Title: Proximity partners of the p38 MAPK PMK-1 versus a GFP control in early-larval Caenorhabditis elegans

PMK-1 is the p38 mitogen-activated protein kinase of C. elegans, part of a NSY-1–SEK-1–PMK-1 cascade that controls immunity and stress responses. Worms expressing a biotin ligase fused to PMK-1 or to GFP from the ubiquitous eft-3 promoter were given biotin from L1 to L3, about 20 hours of labelling. Biotinylated proteins were purified with streptavidin, and the PMK-1 pull-down was compared with the GFP pull-down.

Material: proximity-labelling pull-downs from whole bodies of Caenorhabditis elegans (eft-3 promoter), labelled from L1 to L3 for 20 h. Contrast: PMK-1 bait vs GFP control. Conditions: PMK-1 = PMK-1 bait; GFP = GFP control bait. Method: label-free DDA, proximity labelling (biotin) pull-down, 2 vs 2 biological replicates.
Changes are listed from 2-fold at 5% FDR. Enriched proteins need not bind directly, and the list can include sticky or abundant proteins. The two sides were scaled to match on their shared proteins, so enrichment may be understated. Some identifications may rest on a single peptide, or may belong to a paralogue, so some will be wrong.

Of 1686 proteins compared, 79 were enriched.

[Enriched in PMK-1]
Mitogen-activated protein kinase pmk-1 (pmk-1): 130-fold, q=0.002; Histone H1 (CELE_ZK484.3): 20-fold, q=0.002; DUF3402 domain-containing protein (farl-11): 15-fold, q=0.003; Calcium/calmodulin-dependent protein kinase type 1 (cmk-1): 12-fold, q=0.02; MAP kinase-activated protein kinase mak-1 (mak-1): 12-fold, q=0.01; Poly(U)-binding-splicing factor rnp-6 (rnp-6): 11-fold, q=0.003; MAP kinase-activated protein kinase mak-2 (mak-2): 10-fold, q=0.003; Homeobox protein mab-5 (mab-5): 9.7-fold, q=0.04; AT hook Transcription Factor family (attf-6): 9.5-fold, q=0.03; mRNA export factor rae-1 (rae-1): 8.6-fold, q=0.006; Splicing factor 3B subunit 6-like protein (sftb-6): 8.2-fold, q=0.04; Ribosomal protein S6 kinase (rskn-2): 7.9-fold, q=0.003; Autophagy-related protein 2 (atg-2): 7.7-fold, q=0.02; Nuclear hormone receptor family member nhr-80 (nhr-80): 7.2-fold, q=0.03; PIPK domain-containing protein (ppk-2): 7.1-fold, q=0.01; Nuclear hormone receptor family member nhr-66 (nhr-66): 6.6-fold, q=0.04; Dual specificity mitogen-activated protein kinase kinase sek-1 (sek-1): 6.6-fold, q=0.007; Probable phosphorylase b kinase regulatory subunit alpha (C14B9.8): 6.4-fold, q=0.03; Protein kinase domain-containing protein (CELE_Y50D7A.3): 6.3-fold, q=0.01; Ribosomal protein S6 kinase (rskn-1): 6.3-fold, q=0.04; Myotubularin phosphatase domain-containing protein (CELE_Y48G1C.10): 6.3-fold, q=0.006; Phosphorylase b kinase regulatory subunit (CELE_Y67D8A.2): 6.1-fold, q=0.006; CortBP2 domain-containing protein (C49H3.6): 6.1-fold, q=0.03.
Protein FRG1 homolog (frg-1): 5.3-fold, q=0.04; Protein lin-36 (lin-36): 4.7-fold, q=0.05; Phosphatidylinositol-3,5-bisphosphate 3-phosphatase mtm-1 (mtm-1): 4.5-fold, q=0.01; Rtf2 domain-containing protein (tads-1): 4.3-fold, q=0.02; Transcription initiation factor IIE subunit beta (gtf-2e2): 4-fold, q=0.02; C2H2-type domain-containing protein (CELE_T20F7.1): 4-fold, q=0.04; TFIIS N-terminal domain-containing protein (mdt-26): 4-fold, q=0.03; PseudoU_synth_1 domain-containing protein (pus-1): 3.8-fold, q=0.04; Nuclear pore complex protein Nup98-Nup96 (npp-10): 3.8-fold, q=0.009; Casc1_N domain-containing protein (CELE_M01G5.1): 3.7-fold, q=0.04; FHA domain-containing protein (CELE_M4.1): 3.4-fold, q=0.04; MOB-like protein phocein (mob-4): 3.3-fold, q=0.04; Leydig cell tumor 10 kDa protein homolog (CELE_K07F5.15): 3.2-fold, q=0.03; Protein SPT2 homolog (CELE_T05A12.3): 3.2-fold, q=0.03; tRNA (adenine(58)-N(1))-methyltransferase non-catalytic subunit TRM6 (CELE_ZK858.7): 3-fold, q=0.03; Peptidyl-prolyl cis-trans isomerase 4 (cyn-4): 3-fold, q=0.01; Abnormal cell migration protein 38 (mig-38): 3-fold, q=0.04; Stress-activated map kinase-interacting protein 1 homolog (sinh-1): 2.9-fold, q=0.04; PCI domain-containing protein (CELE_F20D12.2): 2.8-fold, q=0.02; AT hook-containing protein attf-4 (attf-4): 2.8-fold, q=0.05; SF3b1 domain-containing protein (sftb-1): 2.7-fold, q=0.01; RNA helicase (CELE_F53H1.1): 2.7-fold, q=0.03; Mediator of RNA polymerase II transcription subunit 1.1 (sop-3): 2.5-fold, q=0.03.
PHD-type domain-containing protein (taf-3): 2.5-fold, q=0.04; Serum response factor-binding protein 1 (CELE_F18C12.3): 2.5-fold, q=0.04; Protein LTV1 homolog (T23D8.3): 2.5-fold, q=0.05; PPIase cyclophilin-type domain-containing protein (cyn-16): 2.4-fold, q=0.03; Uncharacterized protein F44E2.3 (F44E2.3): 2.4-fold, q=0.04; WD repeat-containing protein 46 (wdr-46): 2.4-fold, q=0.03; Activator of basal transcription 1 (CELE_F57B10.8): 2.3-fold, q=0.04; RING-type domain-containing protein (C52E12.1): 2.3-fold, q=0.02; Uncharacterized protein (CELE_T19B4.5): 2.3-fold, q=0.03; Cell Division Cycle related (cdc-5l): 2.3-fold, q=0.03; G-patch domain-containing protein (CELE_T23G7.3): 2.3-fold, q=0.03; Myoblast determination protein 1 homolog (hlh-1): 2.3-fold, q=0.04; WD_REPEATS_REGION domain-containing protein (cash-1): 2.3-fold, q=0.02; Probable RNA methyltransferase Y17G7B.18 (Y17G7B.18): 2.3-fold, q=0.04; Cyclin-dependent kinase 12 (cdk-12): 2.2-fold, q=0.05; RNA polymerase-associated protein RTF1 homolog (rtfo-1): 2.2-fold, q=0.02; Ribosome biogenesis protein NOP53 (Y39B6A.33): 2.2-fold, q=0.03; SMN (Survival of Motor Neuron protein) Related (smr-1): 2.2-fold, q=0.04; Exonuclease domain-containing protein (CELE_Y17G7B.12): 2.2-fold, q=0.03; Bromo domain-containing protein (CELE_K07E3.1): 2.2-fold, q=0.04; Syntaxin-binding protein 1 (CELE_T07A9.10): 2.1-fold, q=0.04; Fibronectin type-III domain-containing protein (C34C12.2): 2.1-fold, q=0.05; PSP domain-containing protein (sftb-2): 2.1-fold, q=0.04.
Specificity protein transcription factor 3 (sptf-3): 2.1-fold, q=0.04; Calponin-like protein clik-2 (clik-2): 2.1-fold, q=0.03; Nuclear Pore complex Protein (npp-7): 2.1-fold, q=0.02; Fcf2 domain-containing protein (CELE_Y49F6B.2): 2.1-fold, q=0.05; NUC153 domain-containing protein (CELE_F58B3.4): 2.1-fold, q=0.03; Cell division cycle protein 73 (cdc-73): 2.1-fold, q=0.04; Small-subunit processome (CELE_F27C1.6): 2.1-fold, q=0.02; C2H2-type domain-containing protein (lin-38): 2.1-fold, q=0.04; Nucleolar GTP-binding protein 2 (ngp-1): 2.1-fold, q=0.03; JmjC domain-containing histone demethylation protein 1 (jhdm-1): 2.1-fold, q=0.04.

The enriched set includes SEK-1, the MAPK-activated kinases MAK-1 and MAK-2, the RSK kinases RSKN-1 and RSKN-2, and CMK-1, a calcium/calmodulin-dependent kinase. Each replicate pair was processed and measured separately, so run-to-run differences add noise to weaker enrichments.